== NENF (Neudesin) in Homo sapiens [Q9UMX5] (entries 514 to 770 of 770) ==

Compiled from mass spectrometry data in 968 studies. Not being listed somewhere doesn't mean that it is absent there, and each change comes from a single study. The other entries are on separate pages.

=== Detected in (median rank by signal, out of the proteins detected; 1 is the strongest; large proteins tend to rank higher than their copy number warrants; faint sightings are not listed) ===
- UM-UC-3 cells — #3000 of 5200 (1 study)
- pluripotent stem cell-derived neurons — #2600 of 4100 (1 study)
- RH36 cells — #2700 of 4300 (1 study)
- LPS141 cells — #3400 of 6600 (1 study)
- peripheral blood leukemia cells — #3100 of 5600 (3 studies, 2800 to 3500)
- KCNR cells — #3900 of 8700 (1 study)
- brain endothelial cells — #3900 of 8500 (1 study)
- Mast97 cells — #3900 of 8700 (1 study)
- induced neurons — #3700 of 7600 (3 studies, 3700 to 6700)
- MAST109 cells — #4000 of 8700 (1 study)
- vertebra bone marrow — #3100 of 5400 (1 study)
- IMR-90 cells — #3700 of 7500 (1 study)
- mature monocyte-derived dendritic cells — #2600 of 3800 (1 study)
- RPTEC/TERT1 cells — #2700 of 4000 (1 study)
- urothelial tumoroids — #2600 of 3800 (1 study)
- OE33 cells — #3200 of 5500 (1 study)
- Panc 10.05 cells — #3200 of 5500 (1 study)
- ML-2 cells — #3300 of 5800 (1 study)
- WaGa cells (Homo sapiens with Merkel cell polyomavirus) — #2800 of 4200 (1 study)
- kidney tubules — #3100 of 5000 (1 study)
- KBM-7 cells — #3800 of 7500 (1 study)
- HCCLM3 cells — #3400 of 5800 (1 study)
- EBC-1 cells — #3100 of 5000 (2 studies, 1600 to 4700)
- bronchial epithelial cells — #3300 of 5500 (1 study)
- urothelial cells (Homo sapiens with BK polyomavirus) — #3800 of 7500 (1 study)
- SW1463 cells — #4100 of 8600 (1 study)
- cultured adipocytes — #3400 of 6000 (1 study)
- urothelial cells — #3800 of 7500 (1 study)
- skull bone marrow — #2900 of 4300 (1 study)
- stem cell-derived cerebral organoids — #3400 of 5600 (1 study)
- cultured cancer cells — #4200 of 8300 (1 study)
- MDA-MB-231-LM2 cells — #3400 of 5600 (1 study)
- H4 cells — #3300 of 5100 (1 study)
- bronchial epithelial cells (Homo sapiens with Severe acute respiratory syndrome-related coronavirus) — #3400 of 5400 (1 study)
- fibroblasts (Homo sapiens with Murine respirovirus) — #4000 of 7300 (1 study)
- intestinal epithelial cell monolayers — #3500 of 5500 (1 study)
- bronchial epithelial cells (Homo sapiens with Severe acute respiratory syndrome coronavirus 2) — #3400 of 5400 (1 study)
- renal proximal tubular epithelial cells (Homo sapiens with BK polyomavirus) — #4100 of 7500 (1 study)
- PL-21 cells — #3600 of 5700 (1 study)
- GP2d cells — #3700 of 6200 (1 study)
- organotypic epidermis — #3900 of 6700 (1 study)
- peripheral blood AML blasts — #3600 of 5500 (1 study)
- tumor — #3800 of 6200 (1 study)
- skin organoid epidermis — #4100 of 7100 (1 study)
- renal proximal tubular epithelial cells — #4200 of 7500 (1 study)
- SW620 cells — #4100 of 7200 (2 studies, 3900 to 4300)
- PLB-985 cells — #3700 of 5900 (1 study)
- colon organoids — #4300 of 7500 (1 study)
- adrenal gland — #4000 of 6300 (3 studies, 2400 to 4500)
- K029A cells — #4000 of 6300 (1 study)
- A673 cells — #4100 of 6300 (1 study)
- prostate cancer organoids — #4400 of 7100 (1 study)
- liver spheroids — #4100 of 5900 (1 study)
- metastatic pancreatic ductal adenocarcinoma tumor — #4500 of 7000 (1 study)
- transplanted colon organoids — #4500 of 6700 (1 study)
- placenta barrier model — #4600 of 7000 (1 study)
- liver sinusoidal endothelial cells — #4600 of 6800 (1 study)
- embryoid bodies — #5500 of 9500 (1 study)
- LM2 cells — #4800 of 7400 (1 study)
- D283 Med cells — #5800 of 9600 (1 study)
- PSN1 cells — #5700 of 8900 (1 study)

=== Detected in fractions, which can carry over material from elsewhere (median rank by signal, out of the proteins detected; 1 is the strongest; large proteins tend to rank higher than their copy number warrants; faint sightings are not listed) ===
- PC-3 cells, membranes — #270 of 4600 (1 study)
- HEK293T cells, SEC61b-positive ER membrane vesicles — #180 of 1700 (1 study)
- HEK293T cells, REEP5-positive ER membrane vesicles — #280 of 3700 (1 study)
- NB-EBC1 cells, plasma membrane — #480 of 5000 (1 study)
- K562 cells, mitochondria soluble fraction — #340 of 2200 (1 study)
- bone marrow mesenchymal stromal cells, culture medium — #340 of 1900 (1 study)
- hippocampus, lysis buffer extract — #540 of 4300 (1 study)
- hippocampus, RIPA buffer extract — #560 of 4200 (1 study)
- THP-1 macrophages, lipid droplets — #360 of 1600 (1 study)
- Kelly cells, plasma membrane — #530 of 3400 (1 study)
- K562 cells, mitochondria — #520 of 3100 (1 study)
- SH-SY5Y cells, plasma membrane — #640 of 4600 (1 study)
- HEK293 cells, soluble fraction — #680 of 4300 (1 study)
- stem cells from human exfoliated deciduous teeth, culture medium — #480 of 2100 (1 study)
- HEK293F cells, microsomes — #620 of 3500 (1 study)
- neuroblastoma xenograft, plasma membrane — #720 of 4300 (1 study)
- HEK293 cells, mitochondria — #940 of 6900 (3 studies, 360 to 1000)
- K562 cells, mitochondria insoluble fraction — #630 of 2700 (1 study)
- N/TERT keratinocytes, cell surface — #710 of 2800 (1 study)
- colorectal cancer cell lines, culture medium — #880 of 4100 (1 study)
- HEK293T cells, lysosomes — #710 of 2600 (1 study)
- DOK cells, migrasomes — #670 of 2300 (1 study)
- colorectal cancer organoids, culture medium — #890 of 3700 (1 study)
- cancer-associated fibroblasts, culture medium — #930 of 4100 (1 study)
- NLF cells, plasma membrane — #1000 of 4300 (1 study)
- IMR-5 cells, plasma membrane — #1000 of 4500 (1 study)
- engineered vascular tissue, soluble extract — #1400 of 8100 (1 study)
- MDA-MB-231 cells, membranes — #1100 of 4300 (1 study)
- retina, lysis buffer extract — #1100 of 4400 (1 study)
- SK-N-AS cells, plasma membrane — #1200 of 4400 (1 study)
- HEK293T cells, microsomes — #1500 of 6400 (1 study)
- NBL-S cells, plasma membrane — #1300 of 4800 (1 study)
- SK-N-BE(2)-C cells, plasma membrane — #1400 of 4900 (1 study)
- spinal cord, synaptoneurosomes — #1500 of 5500 (1 study)
- NGP cells, plasma membrane — #1500 of 5500 (1 study)
- SW480 cells, culture medium — #1500 of 5100 (1 study)
- A549 cells, early endosomes (Homo sapiens with Influenza A virus) — #1900 of 7400 (1 study)
- IMR-90 cells, soluble fraction — #1900 of 7100 (1 study)
- fibroblasts, organelles — #1900 of 6700 (1 study)
- fibroblasts, organelles (Homo sapiens with Murine respirovirus) — #1900 of 6700 (1 study)

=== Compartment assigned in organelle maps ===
- endoplasmic reticulum — MRC-5 cells, fibroblasts, HFFF2 cells, U2OS cells, liver, HEK293 cells, SGBS adipocytes, THP-1 cells, iNeurons, CFBE41o- cells, A549 cells

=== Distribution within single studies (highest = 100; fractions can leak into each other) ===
- biliary tract cancer cell lines 100, bone cancer cell lines 97, autonomic ganglia cancer cell lines 94, prostate cancer cell lines 88, down to pleura cancer cell lines 23
- HCC70 cells 100, HCC1569 cells 76, HCC1954 cells 61, BT-549 cells 60, down to LCC2 cells 44
- HCC1143 cells 100, MDA-MB-157 cells 83, HCC1419 cells 80, HCC38 cells 72, down to CAL-51 cells 47
- hepatic stellate cells 100, Kupffer cells 100, hepatocytes 97, liver sinusoidal endothelial cells 8
- foreskin fibroblasts 100, embryonic stem cells 64, embryoid bodies 55
- foreskin fibroblasts 100, embryonic stem cells 54, embryoid bodies 51
- KG-1 cells 100, U-937 cells 100, OCI-AML2 cells 99, Kasumi-1 cells 94, down to MOLM-13 cells 26
- SK-MEL-3 cells 100, SH-4 cells 68, A375 cells 65, SK-MEL-1 cells 55, down to G-361 cells 35
- RPMI-8402 cells 100, MHH-CALL-3 cells 90, 697 cells 77, DND-41 cells 74, down to MOLT-16 cells 27
- TT cells 100, COR-L24 cells 86, KYSE-270 cells 38, SU.86.86 cells 32
- adipocytes 100, white adipose tissue 74, stromal vascular fraction 31
- HEK293T cells 100, U2OS cells 74, HCT116 cells 72, RPE1 cells 55
- SNU-387 cells 100, SNU-182 cells 42, PH5CH hepatocytes 27, HLE cells 26, down to HepG2 cells 4
- NCI-H1975 cells 100, NCI-H2030 cells 91, Jurkat cells 81, A431 cells 72, down to SK-MEL-147 cells 34
- cancer-associated fibroblasts culture medium 100, colorectal cancer cell lines culture medium 78, lung cancer cell lines culture medium 61, pancreatic cancer cell lines culture medium 56
- PANC-1 cells 100, HPAC cells 86, MIA PaCa-2 cells 60, SW1990 cells 49, down to AsPC-1 cells 7
- SNU-387 cells 100, PH5CH-LTm cells 45, SNU-182 cells 42, PH5CM-LTb1 cells 40, down to HepG2 cells 4
- GIN8 cells membranes 100, GIN31 cells membranes 80
- OVSAHO cells 100, SK-OV-3 cells 100, JHOC-5 cells 97, A2780 cells 75, down to NIH:OVCAR-3 cells 29
- fractions of neural stem cells: cytosol 100, whole 95, nucleus 48
- fractions of HEK293T cells: REEP5-positive ER membrane vesicles 100, microsomes 13, whole 6
- fractions of HEK293T cells: SEC61b-positive ER membrane vesicles 100, microsomes 22, whole 9
- fractions of MDA-MB-231 cells: motile vesicles 100, large extracellular vesicles 69, blebbisomes 47, small extracellular vesicles 7

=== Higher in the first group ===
- PeS-9 (4 µM, 48 h) vs DMSO vehicle [human 22Rv1 prostate cancer cells]: 1.6-fold (n=3)
- 22Rv1 prostate cancer cells vs benign RWPE-1 cells, both in MEM [human 22Rv1 prostate cancer cells vs human RWPE-1 benign prostate epithelial cells]: 2.6-fold (n=3)
- CR-1-31-B (10 nM, 36 h) vs DMSO [human A375 melanoma cells]: 1.5-fold (n=4)
- EBV infection (2 days) vs uninfected [primary B cells isolated from human peripheral blood and cultured]: 1.4-fold (n=3)
- EBV infection (4 days) vs uninfected [primary B cells isolated from human peripheral blood and cultured]: 2-fold (n=3)
- EBV infection (7 days) vs uninfected [primary B cells isolated from human peripheral blood and cultured]: 2.1-fold (n=3)
- EBV infection (14 days) vs uninfected [primary B cells isolated from human peripheral blood and cultured]: 2.2-fold (n=3)
- EBV infection (28 days) vs uninfected [primary B cells isolated from human peripheral blood and cultured]: 2.3-fold (n=3)
- activated platelet-rich plasma vs platelet-poor plasma [blood plasma fractions of elderly patients after depletion of abundant proteins]: 4.2-fold (n=32)
- STM METTL3 inhibitor vs DMSO [cultured human cells]: 1.6-fold (n=4)
- 60 days of differentiation vs undifferentiated stem cells [human neocortex-derived neuroepithelial stem cell cultures]: 1.9-fold (n=3)
- 90 days of differentiation vs undifferentiated stem cells [human neocortex-derived neuroepithelial stem cell cultures]: 1.7-fold (n=3)
- 120 days of differentiation vs undifferentiated stem cells [human neocortex-derived neuroepithelial stem cell cultures]: 2.1-fold (n=2)
- gefitinib-resistant HCC827/GR vs parental HCC827 [human HCC827 lung adenocarcinoma cells]: 2.1-fold (n=3)
- GTPBP8 knockout vs wild type [mitochondria isolated from human HEK293 cells]: 1.6-fold (n=3)
- PSTK knockout vs wild type, both treated with BSO [human HT-1080 cells]: 2-fold (n=5)
- Inflachromene (5 days) vs untreated [proliferative early-passage human IMR90 lung fibroblasts]: 2.1-fold (n=3)
- differentiation time point 10 vs time point 1 [human iPSC-derived NGN2-induced glutamatergic neurons]: 5-fold (n=2)
- day 1 vs day 0 of neuronal differentiation [H9 human embryonic stem cells differentiating into induced neurons by NGN2 induction]: 1.4-fold (n=2)
- day 2 vs day 0 of neuronal differentiation [H9 human embryonic stem cells differentiating into induced neurons by NGN2 induction]: 1.5-fold (n=2)
- day 4 vs day 0 of neuronal differentiation [H9 human embryonic stem cells differentiating into induced neurons by NGN2 induction]: 1.5-fold (n=2)
- day 6 vs day 0 of neuronal differentiation [H9 human embryonic stem cells differentiating into induced neurons by NGN2 induction]: 1.8-fold (n=2); this study has 4 more such comparisons
- ATG12 knockout vs wild type [human H9 embryonic stem cell-derived induced neurons at day 20 of differentiation]: 1.7-fold (n=4)
- penta ER-phagy receptor knockout vs wild type [human H9 embryonic stem cell-derived induced neurons at day 20 of differentiation]: 1.5-fold (n=4)
- JC polyomavirus infection (day 21) vs mock infection [small extracellular vesicles from the supernatant of human iPSC-derived astrocytes]: 1.9-fold (n=4)
- JC polyomavirus infection (day 28) vs mock infection [small extracellular vesicles from the supernatant of human iPSC-derived astrocytes]: 1.6-fold (n=4)
- passage 0 vs day 17 of differentiation [human induced pluripotent stem cells differentiated into keratinocytes in culture]: 2-fold (n=5)
- day 4 of differentiation vs day 0 iPSCs [human Ff-I01 iPSCs differentiated into hepatocyte-like cells in 2D culture]: 1.7-fold (n=2)
- day 7 of differentiation vs day 0 iPSCs [human Ff-I01 iPSCs differentiated into hepatocyte-like cells in 2D culture]: 3.6-fold (n=3)
- day 9 of differentiation vs day 0 iPSCs [human Ff-I01 iPSCs differentiated into hepatocyte-like cells in 2D culture]: 2.4-fold (n=3)
- day 11 of differentiation vs day 0 iPSCs [human Ff-I01 iPSCs differentiated into hepatocyte-like cells in 2D culture]: 2.1-fold (n=3); this study has 3 more such comparisons
- apical-out suspension culture vs Matrigel culture, both in differentiation medium for 6 days [human jejunal enteroids derived from adult stem cells]: 2.1-fold (n=4)
- ATP6V1E1 knockdown vs non-targeting control [lysosomes isolated by Lyso-IP from human K562 CRISPRi cells (total lysosomal extract)]: 1.5-fold (n=3)
- hypoxia (1% O2, 48 h) then 5-day normoxic recovery vs normoxia at day 25 [iPSC-derived kidney organoids at day 25 of differentiation]: 1.5-fold (n=4)
- day 34 vs day 22 of differentiation [kidney organoids differentiated from human induced pluripotent stem cells]: 3.4-fold (n=3)
- LNCaP prostate cancer cells vs benign RWPE-1 cells, both in MEM [human LNCaP prostate cancer cells vs human RWPE-1 benign prostate epithelial cells]: 2.4-fold (n=3)
- compound T (48 h) vs DMSO [human LNCaP cells]: 1.6-fold (n=3)
- lung adenocarcinoma vs matched adjacent normal lung [surgically resected lung tissue from lung adenocarcinoma patients]: 3.4-fold (n=22)
- palbociclib (7 days) vs DMSO, in serum-containing medium [human MDA-MB-231 breast cancer cells]: 1.3-fold (n=2)
- formalin-fixed paraffin-embedded vs fresh frozen preservation [WHO grade I meningioma tumour tissue from patients]: 1.7-fold (n=8)
- E14 (1 µM, 18 h) vs DMSO [human MM.1S multiple myeloma cells]: 1.7-fold (n=4)
- CAF-induced MDSC vs immature dendritic cells [monocyte-derived myeloid cells from healthy human blood donors]: 1.8-fold (n=3)
- day 120 vs day 40 in hSYN1::dTomato+ neurons [hSYN1::dTomato-positive cells FACS-sorted from telencephalic organoids grown from human H9 dual reporter stem cells]: 1.8-fold (n=3)
- BCL2 inhibitor (72 h) vs DMSO [human high-grade serous ovarian cancer cells]: 1.6-fold (n=3)
- PC3 prostate cancer cells vs benign RWPE-1 cells, both in MEM [human PC3 prostate cancer cells vs human RWPE-1 benign prostate epithelial cells]: 4.4-fold (n=3)
- olaparib plus abiraterone (24 h) vs untreated [patient-derived organoids from metastatic prostate cancer (line B110L)]: 1.8-fold (n=2)
- day 8 vs day 0 of neuronal induction, 2D culture [human ReNcell neural stem cells differentiated into neurons]: 1.5-fold (n=2)
- FLCN knockout vs FLCN wild-type [human RPTEC/TERT1 renal proximal tubular epithelial cells]: 1.9-fold (n=3)
- retinoic acid (7 days) vs vehicle [human SH-SY5Y neuroblastoma cells]: 1.6-fold (n=3)
- differentiated vs undifferentiated, wild type [human SH-SY5Y neuroblastoma cells]: 1.7-fold (n=3)
- FT671 vs DMSO, undifferentiated [human SH-SY5Y neuroblastoma cells]: 1.6-fold (n=3)
- retinoic acid in 10% FBS for 6 days vs undifferentiated [human SH-SY5Y neuroblastoma cells]: 1.7-fold (n=3)
- retinoic acid then retinoic acid plus TPA in 10% FBS for 6 days vs undifferentiated [human SH-SY5Y neuroblastoma cells]: 1.6-fold (n=3)
- retinoic acid then retinoic acid plus TPA in 3% FBS for 6 days vs undifferentiated [human SH-SY5Y neuroblastoma cells]: 1.7-fold (n=3)
- differentiation for 10 days vs undifferentiated, wild type [human SH-SY5Y neuroblastoma cells]: 4.4-fold (n=3)
- FB23-2 (8 µM, 24 h) vs DMSO [patient-derived SU-DIPGXIII diffuse midline glioma cells]: 1.9-fold (n=3)
- MZ1-resistant vs parental [human SUM159 breast cancer cells]: 1.7-fold (n=4)
- early-onset Alzheimer's disease vs age-matched cognitively unimpaired younger controls [post-mortem middle temporal lobe grey matter from human donors]: 1.6-fold (n=11)
- MVA infection (12 h) vs mock-infected (12 h) [PMA-differentiated human THP-1 macrophages]: 1.4-fold (n=2)
- MVA infection with cytosine arabinoside (12 h) vs mock-infected (12 h) [PMA-differentiated human THP-1 macrophages]: 1.4-fold (n=2)
- TBXT-inhibiting DARPin D4 vs control DARPin E3_5, both with IGFBP3 knockout [human UM-Chor1 chordoma cells expressing Cas9]: 2.5-fold (n=3)

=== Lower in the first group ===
- about 31-33 weeks vs about 26 weeks of gestation [albumin-depleted amniotic fluid from pregnant women]: 1.3-fold (n=7)
- BT-549 triple-negative breast cancer cells vs non-tumorigenic MCF-10A cells [human BT-549 breast cancer cells vs human MCF-10A breast epithelial cells]: 1.5-fold (n=9)
- Torin vs DMSO [cultured human cells (FamC set)]: 1.4-fold (n=4)
- FBL knockdown vs scrambled control, 48 h [cultured human cells]: 1.3-fold (n=3)
- 14 days of differentiation (PBS) vs undifferentiated [human neural stem cells differentiated in culture for 14 days vs human neural stem cells in culture]: 1.5-fold (n=3)
- rosiglitazone vs solvent control [adipocytes differentiated in culture from stromal vascular fraction cells of human subcutaneous adipose tissue]: 3.3-fold (n=7)
- Barth syndrome vs non-failing donors [left ventricular heart tissue of humans]: 1.6-fold (n=13)
- hypoxia (1% O2, 1 week) vs normoxia (21% O2) [human HEK293 wild-type cells]: 1.6-fold (n=3)
- NDUFS2 knockout vs wild type [human HEK293T cells]: 1.9-fold (n=3)
- MG132 vs DMSO in complete medium [human HEK293T cells]: 1.6-fold (n=4)
- MG132 vs DMSO in cysteine-free medium [human HEK293T cells]: 1.8-fold (n=4)
- PNPLA3-I148M vs wild-type PNPLA3 [human Hep3B hepatoma cells with endogenous PNPLA3 (HiBiT-tagged)]: 1.6-fold (n=8)
- PNPLA3-I148M vs wild-type PNPLA3, both treated with oleic acid for 16 h [human Hep3B hepatoma cells with endogenous PNPLA3 (HiBiT-tagged)]: 1.3-fold (n=8)
- HNF4A DNA-binding domain deletion vs wild type, at day 9 [hepatic progenitor cells (day 9 of differentiation) derived from human embryonic stem cells]: quantified only in Day 9 WT (n=4)
- HNF4A SUMO consensus motif mutant (K365R, D367A) vs wild type, at day 9 [hepatic progenitor cells (day 9 of differentiation) derived from human embryonic stem cells]: quantified only in Day 9 WT (n=4)
- LYN knockout vs wild type [secreted proteins in serum-free conditioned medium of human HS-5 bone marrow stromal cells]: quantified only in LYN WT (n=3)
- Zika virus infection vs mock, in empty-vector control cells [human Huh7.5 hepatoma cells transduced with lentivirus]: 1.7-fold (n=4)
- dengue virus 2 infection vs mock, in empty-vector control cells [human Huh7.5 hepatoma cells transduced with lentivirus]: 2.2-fold (n=5)
- Ngn2-induced neurons (18 days) vs hiPSCs [human hiPSC-derived Ngn2-induced neurons vs human hiPSCs]: 2.9-fold (n=2)
- FAM134A/B/C triple knockout vs wild type [day-12 induced neurons derived from human H9 embryonic stem cells]: 1.3-fold (n=3)
- day 14 of neuronal induction vs undifferentiated iPSCs [human iPSC-derived cells carrying doxycycline-inducible NGN2, cultured feeder-free]: 1.6-fold (n=3)
- iPSC 201B7 vs parental dermal fibroblasts [human induced pluripotent stem cells 201B7 vs human dermal fibroblasts HDF1388 in culture]: 2.5-fold (n=3)
- long-term estrogen-deprived (LTED) vs parental, both serum-starved and unstimulated [human MCF7 breast cancer cells]: 2.6-fold (n=3)
- long-term estrogen-deprived (LTED) cells in their own estrogen-free medium vs parental cells in normal medium [human MCF7 breast cancer cells]: 2-fold (n=3)
- MDA-MB-231 triple-negative breast cancer cells vs non-tumorigenic MCF-10A cells [human MDA-MB-231 breast cancer cells vs human MCF-10A breast epithelial cells]: 1.8-fold (n=9)
- TA shRNA knockdown vs wild type (10 days) [human MKL-1 Merkel cell carcinoma cells]: 1.8-fold (n=3)
- M1 polarization (LPS + IFN-gamma) vs M2 polarization (IL-4 + IL-13) [in vitro polarized macrophages derived from blood monocytes of healthy donors]: 2.4-fold (n=3)
- day 59 duct-like organoids vs day 13 pancreatic progenitors [pancreatic cells differentiated in vitro from human embryonic stem cell line HUES8]: 1.3-fold (n=3)
- 2 days after wounding vs 1 day after wounding [full-thickness skin biopsies from leg wounds of healthy older adults]: 1.9-fold (n=14)
- 7 days after wounding vs 1 day after wounding [full-thickness skin biopsies from leg wounds of healthy older adults]: 2-fold (n=14)
- SW620 vs SW480 cells [human SW620 colorectal adenocarcinoma cells vs human SW480 colorectal adenocarcinoma cells]: 1.4-fold (n=3)
- IFN-γ (24 h) vs untreated control at 24 h [human U-2 OS osteosarcoma cells]: 1.7-fold (n=3)
- TA shRNA knockdown vs no knockdown, both with doxycycline for 9 days [human WaGa Merkel cell carcinoma cells]: quantified only in control (n=3)

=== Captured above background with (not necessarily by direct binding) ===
- x-alk-IAA probe with UV vs DMSO vehicle [neutravidin pull-downs of clicked probe-labeled proteins from human epithelial cancer cells]: quantified only in x-alk-IAA UV (n=4)
- x-alk-IAA probe with UV vs without UV [neutravidin pull-downs of clicked probe-labeled proteins from human epithelial cancer cells]: quantified only in x-alk-IAA UV (n=4)
- x-alk-TA probe with UV vs without UV [neutravidin pull-downs of clicked probe-labeled proteins from human epithelial cancer cells]: quantified only in x-alk-TA UV (n=4)
- APEX2-ULK1 vs APEX2 alone, both with non-targeting siRNA [APEX2 proximity-labelling streptavidin pull-downs from human HEK293 Flp-In T-REx cells]: 26-fold (n=3)
- APEX2-ULK1 vs APEX2 alone, both with FIP200 siRNA [APEX2 proximity-labelling streptavidin pull-downs from human HEK293 Flp-In T-REx cells]: 14-fold (n=3)
- hydroxylamine-treated (S-palmitoylated protein enrichment) vs no hydroxylamine control [acyl-biotin exchange streptavidin pull-downs from human HEK293 cells]: quantified only in hydroxylamine (n=4)
- anti-SSBP1 antibody vs control IgG [antibody-guided proximity-labeling pull-downs from human HEK293T cells]: quantified only in SSBP1 antibody (n=3)
- anti-TOMM20 antibody vs control IgG [antibody-guided proximity-labeling pull-downs from human HEK293T cells]: 12-fold (n=3)
- APEX2-HspB2 with equimolar HspB3 vs APEX2-NLS control [streptavidin pull-downs of biotinylated proteins from human HEK293T cells]: 2.7-fold (n=2)
- lysosomal APEX2 (LAMP1) vs cytosolic APEX2 (NES) [streptavidin pull-downs of APEX2-biotinylated proteins from human HEK293T cells]: 3.3-fold (n=3)
- GPER1-APEX2 proximity labelling vs APEX2-NES control [streptavidin pull-downs of biotinylated proteins from human HEK293T cells transiently expressing APEX2 fusion proteins]: 3.4-fold (n=3)
- GPER1-APEX2 with estradiol vs APEX2-NES control [streptavidin pull-downs of biotinylated proteins from human HEK293T cells transiently expressing APEX2 fusion proteins]: 2.8-fold (n=3)
- APEX2-ULK1 wild type vs APEX2 alone, both tethered to mitochondria [APEX2 proximity-labelling streptavidin pull-downs from human U2OS Flp-In T-REx cells expressing mitochondria-anchored FRB-FIS1]: 23-fold (n=3)
- APEX2-ULK1-K46I vs APEX2 alone, both tethered to mitochondria [APEX2 proximity-labelling streptavidin pull-downs from human U2OS Flp-In T-REx cells expressing mitochondria-anchored FRB-FIS1]: 6.2-fold (n=3)

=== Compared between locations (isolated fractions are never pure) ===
- primary adipocytes vs stromal vascular fraction [Homo sapiens]: 2.5-fold higher (n=7)
- blood outgrowth endothelial cells vs umbilical vein endothelial cells, both untreated [Homo sapiens]: 3-fold higher (n=3)
- density fraction 7 (mitochondria-enriched EVs) vs fraction 4 (endo-lysosomal-enriched EVs) [extracellular vesicles isolated by density gradient from postmortem brain tissue of individuals with Alzheimer's disease]: 1.6-fold higher (n=8)
- membrane/organelle fraction vs cytosol, resting cells [Homo sapiens CD4+ T cells]: 3.1-fold higher (n=3)
- nucleus vs cytoplasm in mock-infected cells [Homo sapiens cultured cells]: 4.3-fold lower (n=4)
- fibroblasts vs iPSCs [Homo sapiens]: 2.7-fold higher (n=3)
- foreskin fibroblasts vs H9 embryonic stem cells [Homo sapiens]: 1.5-fold higher (n=3)
- foreskin fibroblasts vs HS980 embryonic stem cells [Homo sapiens]: 1.8-fold higher (n=3)
- microsomes vs cell lysate [human HEK293T cells expressing cleavable epitope-tagged REEP5]: 2.2-fold higher (n=3)
- microsomes vs cell lysate [human HEK293T cells expressing cleavable epitope-tagged SEC61b]: 2.1-fold higher (n=3)
- HepG2 cells vs PH5CH hepatocytes [Homo sapiens]: 6.6-fold lower (n=3)
- hiPS cells vs HEK293 cells, both carrying inducible KRAB-dCas9 [Homo sapiens]: 3.4-fold lower (n=3)
- KURAMOCHI vs OVSAHO cells [Homo sapiens]: 3-fold lower (n=6)
- liver sinusoidal endothelial cells vs hepatocytes [Homo sapiens]: 7.7-fold lower (n=3)
- MCF-7 vs HEK293 cells [Homo sapiens]: 2.2-fold lower (n=3)
- MoVes vs small EVs [extracellular vesicles from human MDA-MB-231 breast cancer cells]: 14-fold higher (n=3)
- nucleus vs whole cell input [human neural stem cells]: 1.9-fold lower (n=4)
- nucleus vs cytosol [human neural stem cells]: 2.1-fold lower (n=4)
- hSYN1::dTomato+ neurons vs SOX2::EGFP+ progenitors at day 40 [Homo sapiens]: 2.1-fold lower (n=3)
- hSYN1::dTomato+ neurons vs SOX2::EGFP+ progenitors at day 60 [Homo sapiens]: 1.4-fold lower (n=3)
- hSYN1::dTomato+ neurons vs SOX2::EGFP+ progenitors at day 90 [Homo sapiens]: 1.4-fold lower (n=3)
- islets vs exocrine tissue, non-pregnant [Homo sapiens]: 3.5-fold higher (n=6)
- SCC-25 cells vs HSC-6 cells [Homo sapiens]: 1.9-fold higher (n=3)
- whole adipose tissue vs stromal vascular fraction [Homo sapiens]: 2.1-fold higher (n=7)